# RH21 – DEAD-box ATP-dependent RNA helicase 21, Arabidopsis thaliana [P93008]

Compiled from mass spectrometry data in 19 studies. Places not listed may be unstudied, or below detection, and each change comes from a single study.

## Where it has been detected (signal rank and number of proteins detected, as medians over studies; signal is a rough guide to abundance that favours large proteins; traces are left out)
mature pollen — rank 1500 of 3700 (1 study)
seed — rank 2800 of 7800 (1 study)
leaf — rank 2300 of 4300 (1 study)
whole plant — rank 3900 of 10000 (1 study)
seedling — rank 3000 of 5800 (5 studies, 1600 to 4000)
root — rank 3300 of 6600 (3 studies, 1700 to 4300)

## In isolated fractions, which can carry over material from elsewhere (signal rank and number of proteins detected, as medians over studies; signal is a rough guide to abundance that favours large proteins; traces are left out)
leaf, cell wall — rank 500 of 2300 (1 study)

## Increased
seeds of Arabidopsis thaliana accession Cvi-0 vs seeds of Arabidopsis thaliana accession Col-0; Cvi-0 vs Col-0, imbibed seeds, polysomal fraction: 2.7-fold (n=3)

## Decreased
Arabidopsis thaliana Col-0 plants; nitrogen starvation vs control with nitrogen: quantified only in control (n=4)
Arabidopsis thaliana plants; nitrogen starvation vs control with nitrogen, in atg5 knockout: quantified only in atg5 control (n=4)
Arabidopsis thaliana plants; nitrogen starvation vs control with nitrogen, in atg7 knockout: quantified only in atg7 control (n=4)
Arabidopsis thaliana plants; nitrogen starvation vs control with nitrogen, in atg8 nine-gene mutant: quantified only in atg8 control (n=4)

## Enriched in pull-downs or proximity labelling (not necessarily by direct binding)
formaldehyde-crosslinked seedlings of Arabidopsis thaliana, snRNA pull-downs with biotinylated antisense oligonucleotides; U1 snRNA pull-down vs lacZ control oligonucleotide: quantified only in U1 snRNA (n=3)
streptavidin pull-downs from 10-day-old Arabidopsis thaliana seedlings; ACINUS-TurboID vs TurboID-YFP control: 9.4-fold (n=3)
streptavidin pull-downs from 10-day-old Arabidopsis thaliana seedlings; PININ-TurboID vs TurboID-YFP control: 3.1-fold (n=3)
streptavidin pull-downs from 10-day-old Arabidopsis thaliana seedlings; SR45-TurboID vs TurboID-YFP control: 9.5-fold (n=3)
streptavidin pull-downs from biotin-treated Arabidopsis thaliana seedlings expressing TurboID fusions; RSB-TurboID pull-down vs YFP-TurboID control: 3.3-fold (n=3)
GFP-trap pull-downs from nuclei of Arabidopsis thaliana shoot tissue; CHR4 pull-down vs YFP alone: 3.3-fold (n=3)